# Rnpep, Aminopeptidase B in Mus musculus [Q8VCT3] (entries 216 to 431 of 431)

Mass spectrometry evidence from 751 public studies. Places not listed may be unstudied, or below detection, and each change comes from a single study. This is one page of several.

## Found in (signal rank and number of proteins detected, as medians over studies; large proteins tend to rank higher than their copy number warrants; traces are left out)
  gonadal white adipose tissue | no. 670 of 1000 (1 study)
  brainstem | no. 1500 of 5000 (2 studies, 1200 to 1700)
  left ventricle | no. 1500 of 4900 (4 studies, 1100 to 1800)
  sperm | no. 1400 of 4200 (3 studies, 1200 to 1500)
  spinal cord neural stem cells | no. 1500 of 5400 (1 study)
  mammary tumor cells | no. 1100 of 2800 (2 studies, 1000 to 1200)
  bone marrow pro/pre-B cells | no. 1400 of 4200 (1 study)
  medial prefrontal cortex | no. 1000 of 2400 (1 study)
  head | no. 1600 of 5800 (1 study)
  circle of Willis | no. 1400 of 4000 (1 study)
  skeletal muscle | no. 1300 of 3600 (13 studies, middle half 1000 to 1600)
  hematopoietic progenitor cells | no. 1800 of 6600 (1 study)
  CT26 cells | no. 1000 of 2100 (1 study)
  podocytes | no. 1600 of 5500 (2 studies, 780 to 2400)
  tenocytes | no. 1700 of 6200 (1 study)
  paw skin | no. 1800 of 6900 (2 studies, 1700 to 2000)
  AML12 cells | no. 1400 of 4100 (3 studies, 920 to 1500)
  retinal progenitor cells | no. 1500 of 4700 (1 study)
  cortical neurons | no. 1600 of 5200 (8 studies, middle half 1500 to 2000)
  Th17 cells | no. 1500 of 4600 (2 studies, 1200 to 1800)
  C2C12 myoblasts | no. 920 of 1700 (1 study)
  caudate putamen | no. 860 of 1500 (1 study)
  reticulocytes | no. 1000 of 2000 (1 study)
  dentate gyrus | no. 1400 of 3800 (2 studies)
  nucleus accumbens | no. 990 of 1900 (3 studies, 670 to 990)
  naive CD8+ T cells | no. 1600 of 4700 (2 studies, 1500 to 1600)
  small cell lung cancer cells | no. 1800 of 5700 (1 study)
  splenic CD4+ T cells | no. 960 of 1700 (1 study)
  fibroblasts | no. 1900 of 6400 (2 studies, 1700 to 2100)
  cochlea | no. 850 of 1300 (1 study)
  Hepa 1-6 cells | no. 1900 of 6100 (2 studies, 1500 to 2300)
  heart left ventricle | no. 1600 of 4200 (5 studies, 980 to 1900)
  muscle | no. 1400 of 3500 (2 studies, 1100 to 1700)
  cerebellum | no. 1500 of 3600 (11 studies, middle half 1100 to 1700)
  naive CD4+ T cells | no. 1400 of 3500 (4 studies, 720 to 2300)
  heart | no. 1600 of 4300 (24 studies, middle half 1200 to 1800)
  blood basophils | no. 1500 of 3700 (1 study)
  kidney (Mus musculus with Mouse kidney parvovirus) | no. 1100 of 2100 (1 study)
  neural retina | no. 2000 of 6200 (2 studies, 1200 to 2700)
  NSC-34 cells | no. 2000 of 6300 (1 study)
  preCFU-E bone marrow progenitors | no. 1700 of 4400 (1 study)
  muscle stem cells | no. 1900 of 5900 (2 studies, 1100 to 2800)
  primary neurons | no. 2400 of 9200 (1 study)
  aortic root | no. 1200 of 2400 (1 study)
  Pfa1 embryonic fibroblasts | no. 1300 of 2800 (1 study)
  frontal cortex | no. 1900 of 5400 (2 studies, 990 to 2800)
  MEF cells | no. 1800 of 5100 (1 study)
  ventral mesencephalon | no. 980 of 1500 (1 study)
  cerebrospinal fluid | no. 1100 of 1900 (3 studies, 1000 to 1300)
  NIH-3T3 cells | no. 1800 of 4900 (5 studies, 1200 to 2100)
  hepatocytes | no. 1600 of 3900 (5 studies, 770 to 4500)
  tendon | no. 1600 of 3600 (1 study)
  colonic mucus | no. 1000 of 1500 (1 study)
  neural progenitor cells | no. 1800 of 4600 (2 studies, 1000 to 2500)
  mesangial cells | no. 1500 of 3500 (1 study)
  sciatic nerve | no. 1900 of 5500 (6 studies, 850 to 2700)
  cultured hippocampal neurons | no. 1800 of 4400 (1 study)
  NCU10K cells | no. 1600 of 3600 (1 study)
  mixed forebrain culture | no. 1500 of 3300 (1 study)
  dorsal root ganglion | no. 2400 of 7900 (3 studies, 1800 to 2400)
  spermatogonia | no. 2300 of 7300 (1 study)
  CLU177 cells | no. 1800 of 4100 (1 study)
  blood plasma | no. 1400 of 2400 (1 study)
  lens | no. 1500 of 3100 (2 studies, 1300 to 1700)
  soleus muscle | no. 1900 of 4500 (6 studies, 900 to 2400)
  superior mesenteric artery | no. 1400 of 2400 (1 study)
  hippocampal neurons | no. 2400 of 7300 (2 studies, 1900 to 2900)
  heart infarct border zone | no. 1500 of 2900 (1 study)
  muscle-tendon junction | no. 1700 of 3400 (1 study)
  hippocampal graft (Homo sapiens with Mus musculus) | no. 2500 of 7600 (1 study)
  abscess interface (Mus musculus with Staphylococcus aureus) | no. 1300 of 2200 (1 study)
  liver-recruited macrophages | no. 2000 of 4600 (1 study)
  gastruloids | no. 2100 of 5000 (1 study)
  3T3-L1 adipocytes | no. 1600 of 3000 (1 study)
  primary hepatocytes | no. 2100 of 4900 (2 studies, 1600 to 2600)
  GT1-7 cells | no. 1800 of 3700 (1 study)
  embryo | no. 2200 of 5400 (2 studies, 1200 to 3300)
  activated T cells | no. 1500 of 2300 (1 study)
  urine | no. 1400 of 2000 (1 study)
  embryonic stem cells | no. 2300 of 5200 (21 studies, middle half 1800 to 2700)
  intestinal crypts | no. 2000 of 3800 (2 studies, 1600 to 2400)
  Pfa1 cells | no. 2100 of 4100 (1 study)
  8-cell embryo | no. 2100 of 3900 (2 studies, 470 to 3700)
  Y1 cells | no. 2000 of 3400 (1 study)
  mIMCD-3 cells | no. 2400 of 5100 (2 studies, 2100 to 2700)
  muscle satellite cells | no. 1800 of 2700 (1 study)
  Neuro-2a cells | no. 2900 of 7200 (2 studies, 1700 to 4200)
  Hoxb8-FL cells | no. 1800 of 2600 (1 study)
  neural stem cells | no. 2300 of 4000 (3 studies, 1500 to 2500)
  C2C12 myotubes | no. 2200 of 3700 (4 studies, 1400 to 3500)
  morula | no. 2500 of 4300 (2 studies, 1900 to 3100)
  fetal liver HSPCs | no. 2400 of 3800 (1 study)
  CGR8 cells | no. 3500 of 6000 (1 study)
  mini-oocytes | no. 3600 of 6000 (1 study)
  pluripotent stem cells | no. 4300 of 7000 (1 study)
  mammary xenograft tumor (Homo sapiens with Mus musculus) | no. 5000 of 8300 (1 study)

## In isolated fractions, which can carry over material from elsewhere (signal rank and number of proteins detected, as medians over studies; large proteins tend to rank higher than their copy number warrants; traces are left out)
  bone marrow-derived macrophages, culture medium | no. 100 of 1200 (1 study)
  bone marrow neutrophils, neutrophil extracellular traps | no. 200 of 4600 (1 study)
  bone marrow neutrophils, neutrophil extracellular traps (Mus musculus with SFTS virus) | no. 280 of 4200 (1 study)
  bone marrow-derived macrophages, extracellular vesicles | no. 120 of 830 (1 study)
  small intestine, extracellular vesicles | no. 160 of 900 (1 study)
  embryonic fibroblasts, cytoplasm | no. 280 of 2000 (1 study)
  gonadal white adipocytes, culture medium | no. 540 of 6900 (1 study)
  MH-S cells, extracellular vesicles | no. 480 of 4300 (1 study)
  bone marrow, cytoplasm | no. 630 of 7300 (1 study)
  mesothelial cells, cytosol | no. 500 of 4200 (1 study)
  cerebral cortex, synaptoneurosomes | no. 750 of 8600 (1 study)
  small intestinal epithelial cells, cytosol | no. 650 of 4900 (1 study)
  gastrocnemius muscle, soluble fraction | no. 650 of 4300 (1 study)
  hippocampus, cytosol | no. 880 of 7800 (1 study)
  primary myoblasts, cytoplasm | no. 640 of 3800 (1 study)
  skeletal muscle, cytosol | no. 400 of 1500 (1 study)
  cerebral cortex, cytosol | no. 980 of 8200 (1 study)
  brain microvessels, microvascular fragments | no. 1100 of 9100 (1 study)
  pancreatic cancer cells, culture medium | no. 600 of 2800 (1 study)
  astrocytes, culture medium | no. 670 of 3400 (1 study)
  SCLC cells, extracellular vesicles | no. 570 of 2300 (1 study)
  liver, cytoplasm | no. 1000 of 6600 (1 study)
  8661 pancreatic cancer cells, culture medium | no. 640 of 2600 (1 study)
  cortical cultures, culture medium (Mus musculus with Human alphaherpesvirus 1) | no. 660 of 2600 (1 study)
  T-cell blasts, T-cell immunological synaptosomes | no. 800 of 3300 (1 study)
  lung, nuclear extract | no. 1200 of 7400 (1 study)
  liver, post-nuclear supernatant | no. 900 of 3800 (1 study)
  9091 pancreatic cancer cells, culture medium | no. 780 of 2700 (1 study)
  cancer-associated fibroblasts, culture medium | no. 930 of 3400 (1 study)
  lung, extracellular vesicles | no. 950 of 3600 (1 study)
  brain, extracellular vesicles | no. 1000 of 3700 (1 study)
  C2C12 cells, cytoplasm | no. 1400 of 6900 (1 study)
  heart left ventricle, soluble fraction | no. 1100 of 3800 (1 study)
  cerebral cortex, synaptosomes | no. 1600 of 6400 (2 studies, 1400 to 1700)
  cortical neuron neurites, neurites | no. 1300 of 4500 (1 study)
  hippocampus, synaptosomes | no. 1700 of 6400 (2 studies, 1400 to 2000)
  striatum, synaptosomes | no. 2000 of 7800 (1 study)
  kidney, nuclear extract | no. 2100 of 7200 (1 study)
  bone marrow, membranes | no. 2400 of 8500 (1 study)

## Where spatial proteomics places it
  cytosol (UniProt gives secreted) | E14TG2a cells
  cytoplasm (UniProt gives secreted) | liver

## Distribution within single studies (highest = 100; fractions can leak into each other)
  thymus 100, spleen 81, lung 75, kidney 14
  blastocyst 100, morula 43, 8-cell embryo 34, 4-cell embryo 20
  small intestine 100, stomach 79, gonadal adipose tissue 74, bone marrow 68, down to liver 39
  fractions of neural stem cells: cytosol 100, whole 41, nucleus 5
  fractions of 4T1 cells: large extracellular vesicles 100, 2800 g pellet 65, motile vesicles 49, small extracellular vesicles 45, down to blebbisomes 37

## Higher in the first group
  secreted proteins in concentrated culture supernatant of mouse 9091 pancreatic cancer cells | trametinib plus nintedanib (3 days) vs untreated | 1.6x (n=3)
  secreted proteins in concentrated culture supernatant of mouse 9091 pancreatic cancer cells | trametinib plus nintedanib (7 days) vs untreated | 1.5x (n=3)
  splenic CD23+ B cells from mice, purified and stimulated in vitro | TLR9 ligand added vs none, in Rock1 knockout B cells stimulated with anti-IgM and anti-CD40 | 1.4x (n=4)
  blastocysts from C57BL/6J female x PWK/PhJ male mice, cultured in vitro from 8-cell embryos vs full-grown oocytes of C57BL/6J female mice | blastocyst vs full-grown oocyte | quantified only in Blastocyst (n=2)
  blood plasma of haptoglobin-knockout mice | 12 days after Trypanosoma brucei brucei infection vs before infection, in haptoglobin-knockout mice | 2x (n=3)
  46C mouse embryonic stem cells | 2i + LIF medium vs serum + LIF medium | 1.6x (n=2)
  medium conditioned for 24 h by gonadal white adipose tissue adipocytes from high-fat-diet-fed mice | medium from Atg7 knockout adipocytes vs medium from wild type adipocytes, both on high-fat diet | 1.6x (n=4)
  neutrophils differentiated from mouse Hoxb8 cells for 4 days vs mouse Hoxb8 cell-derived progenitors, before differentiation | day 4 neutrophils vs day 0 progenitors, control cells | 3.4x (n=3)
  kidney of adult mice | unilateral ureteral obstruction vs sham operation | 2.4x (n=5)
  mouse kidney medullary (KM) cells | ethanol vs untreated, in wild-type cells | 5.5x (n=3)
  mouse kidney medullary (KM) cells | ethanol vs untreated, in Bbs4 knockout cells | 3.2x (n=3)
  whole lenses of postnatal day 30 C57BL/6J mice vs whole lenses of postnatal day 1 C57BL/6J mice | postnatal day 30 vs postnatal day 1, wild type | 1.4x (n=3)
  liver of mice | Suox knockout vs wild type | 1.9x (n=5)
  cytoplasmic fraction of livers from 3-month-old C57BL/6 mice | hepatocyte-specific Atg7 knockout vs control | 1.9x
  mouse lung tumor-derived cells expressing Eml4-Alk variant 3 | lorlatinib vs DMSO | quantified only in V3 lorlatinib (n=4)
  small extracellular vesicles secreted by mouse MIN6 beta cells | EVs from cytokine-treated cells vs EVs from untreated cells | quantified only in cytokine EVs (n=3)
  purified monocytic myeloid-derived suppressor cells differentiated ex vivo from bone marrow of C57BL/6 mice vs ex vivo differentiated bone marrow-derived myeloid cells of C57BL/6 mice cultured in B16F0-MCSF conditioned medium | monocytic MDSC vs TAM | 2.1x (n=3)
  mouse NIH-3T3 fibroblasts | valinomycin vs vehicle | quantified only in Valinomycin (n=3)
  mouse NIH/3T3 fibroblasts | cycloheximide vs control | 1.5x (n=4)
  oocytes isolated from mouse ovaries | postnatal day 5 vs day 2 | 2.8x (n=6)
  oocytes isolated from mouse ovaries | postnatal day 10 vs day 5 | 1.5x (n=6)
  primary hepatocytes isolated from liver of adult male C57BL/6NTac mice and 2D-cultured vs liver of adult male C57BL/6NTac mice | 24 h 2D culture of primary hepatocytes vs whole liver | 1.5x (n=8)
  sorted male germ cells from mouse testis | round spermatids vs late diplotene spermatocytes | 10x (n=3)
  skin of mice | skin incision vs sham | 1.8x (n=3)
  back skin of adult mice | imiquimod with vehicle gel vs vehicle gel only | 1.6x (n=6)
  spleen of C57BL/6J mice | 4 weeks vs 1 week of age | 1.5x (n=10)
  flow-sorted splenic CD4+ T cells from Plasmodium chabaudi-infected mice at day 6 of infection | activated (CD11a-positive) vs control (CD11a-negative) CD4+ T cells, in wild-type mice | 1.7x (n=3)

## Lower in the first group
  primary B cells from mouse lymph nodes, activated in culture | LPS + IL-4 stimulation vs naive | 1.6x (n=3)
  single pre-implantation mouse embryos | L-carnitine vs none, both under mTOR inhibitor for 2 days | 1.6x (n=5)
  cochleae of male BALB/c mice vs cochleae of adult male BALB/c mice | neonatal vs normal-hearing adult | 2.7x (n=3)
  EpCAM+ colonic epithelial cells sorted from distal colon of C57BL/6 mice | wild-type C. rodentium-attached cells (6 dpi) vs uninfected | 2.2x (n=3)
  EpCAM+ colonic epithelial cells sorted from distal colon of C57BL/6 mice | CRM12 C. rodentium-attached cells (6 dpi) vs uninfected | 2.4x (n=3)
  EpCAM+ colonic epithelial cells sorted from distal colon of C57BL/6 mice | C. rodentium-attached vs non-attached cells, wild-type infection at 6 dpi | 1.8x (n=3)
  EpCAM+ colonic epithelial cells sorted from distal colon of C57BL/6 mice | C. rodentium-attached vs non-attached cells, CRM12 infection at 6 dpi | 1.8x (n=3)
  mouse embryonic fibroblasts and early iPSC colonies during reprogramming with Yamanaka factors | CYLD-deficient vs wild-type, day 3 of reprogramming | 2.3x (n=3)
  mouse embryonic fibroblasts and early iPSC colonies during reprogramming with Yamanaka factors | CYLD-deficient vs wild-type, day 4 of reprogramming | 2.1x (n=3)
  mouse embryonic stem cells (E14TG2a) differentiated towards epiblast-like cells | 48 h of epiblast-like cell induction vs untreated | 2.4x (n=4)
  female 1.8 XX mouse embryonic stem cells | XO vs XX wild type | 2x (n=6)
  gastrocnemius muscle of adult male mice | COX10 knockout vs wild type | 2.2x (n=3)
  mouse embryonic stem cell-derived gastruloids | 48 h vs 0 h | 1.7x (n=3)
  heart tissue of mice | heterozygous Chchd10 mutant knock-in vs wild type | 1.3x (n=4)
  heart of young mice | cardiac-specific Cox10 knockout vs wild type | 1.4x (n=5)
  hippocampus of adult mice | type 2 diabetes (DMSO vehicle) vs healthy control | 1.6x (n=4)
  hippocampus of 10-week-old male mice | CMTR1 conditional knockout (Emx1-Cre) vs wild type | 1.4x (n=4)
  inguinal white adipose tissue of adult male C57BL/6J mice | high-fat diet-induced obesity vs chow-fed control | 1.8x (n=5)
  intestinal epithelial cells isolated from the colon of mice | wild-type Citrobacter rodentium infection vs uninfected | 1.3x (n=2)
  liver of mice | liver-specific Lonp1 knockout vs wild type | 1.6x (n=3)
  quiescent primary lung fibroblasts from mice, grown to confluence in culture | 32 °C vs 37 °C, both in 350 mOsm/l medium | 1.7x (n=2)
  neural stem cells differentiated in culture from mouse E14 embryonic stem cells | Mettl9 knockout vs wild type | 1.5x (n=3)
  NIH3T3 mouse fibroblast stable clones expressing human Erk1 | Erk1 R84H vs wild-type Erk1, day 1 | 2x (n=3)
  NIH3T3 mouse fibroblast stable clones expressing human Erk1 | Erk1 R84S vs wild-type Erk1, day 3 | 1.8x (n=3)
  NIH3T3 mouse fibroblast stable clones expressing human Erk1 | Erk1 R84H vs wild-type Erk1, day 3 | 1.9x (n=3)
  sorted blood reticulocytes of mice | Ube2h conditional knockout (Vav1-Cre) vs wild type | 1.4x (n=3)
  sorted male germ cells from mouse testis | zygotene vs leptotene spermatocytes | 2.4x (n=3)

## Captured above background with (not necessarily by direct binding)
  streptavidin pull-downs of biotinylated proteins from BV-2 mouse microglia expressing TurboID alone vs streptavidin pull-downs of biotinylated proteins from untransduced BV-2 mouse microglia | TurboID-expressing cells vs untransduced cells, both with biotin and PBS | 6x (n=3)
  streptavidin pull-downs of biotinylated proteins from cultured mouse embryonic cortical neurons | Myc-BirA*-TRIM67 deltaRING pull-down vs Myc-BirA* alone | 2.7x (n=2)

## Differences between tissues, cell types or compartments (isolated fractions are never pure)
  extracellular vesicles from mouse 4T1 breast cancer cells | MoVes vs large EVs | 2.3x lower (n=3)
  Mus musculus | brain capillary fraction vs whole brain lysate | 3.3x lower (n=4)
  Mus musculus | GFP-positive interneurons vs GFP-negative cells, both from sham mice | 2.3x lower (n=6)
  Mus musculus | dorsal spinal cord vs dorsal root ganglia | 1.7x higher (n=6)
  FACS-sorted cells from mouse embryonic stem cell-derived gastruloids | RFP-positive vs reporter-negative cells | 1.9x higher (n=3)
  Mus musculus nuclear extract | kidney vs liver, ZT4 | 2x higher (n=3)
  Mus musculus nuclear extract | kidney vs liver, ZT7 | 1.8x higher (n=3)
  Mus musculus nuclear extract | kidney vs liver, ZT10 | 1.8x higher (n=3)
  hepatocytes sorted by CD73 and E-cadherin from mouse liver | lobule layer 8 vs lobule layer 1 | 2.1x lower (n=5)
  Mus musculus | lung vs kidney | 4.2x higher (n=3)
  Mus musculus nuclear extract | lung vs liver, ZT7 | 4.7x higher (n=3)
  mouse neural stem cells | nucleus vs whole cell input | 7.5x lower (n=4)
  mouse neural stem cells | nucleus vs cytosol | 19x lower (n=4)
  Mus musculus | podocytes vs endothelial cells | 3.3x lower (n=5)
  Mus musculus | preCFU-E vs preMegE, both wild type | 1.8x lower (n=3)
  Mus musculus T-cell blasts | TIS vs parental cell lysate | 2.1x higher (n=3)
  Mus musculus T-cell blasts | exosomes vs parental cell lysate | 1.7x higher (n=3)
  Mus musculus T-cell blasts | TIS vs parental cell lysate | 1.9x higher (n=3)